SNAP29 – Synaptosomal-associated protein 29, Bos taurus

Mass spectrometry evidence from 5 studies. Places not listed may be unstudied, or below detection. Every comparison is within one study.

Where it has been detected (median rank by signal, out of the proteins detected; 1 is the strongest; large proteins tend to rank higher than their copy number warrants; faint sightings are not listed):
milk somatic cells; rank 630 of 1500 (1 study)
MDBK cells (Bos taurus with Caprine alphaherpesvirus 1); rank 1200 of 3100 (1 study)
MDBK cells; rank 1400 of 3100 (1 study)
testis; rank 2900 of 4400 (1 study)
kidney; rank 3100 of 5200 (1 study)

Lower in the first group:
conventional differentiation medium vs undifferentiated myoblasts in myoblast medium [primary bovine myoblast lines derived from skeletal muscle and expanded in culture]: 1.7x (n=2)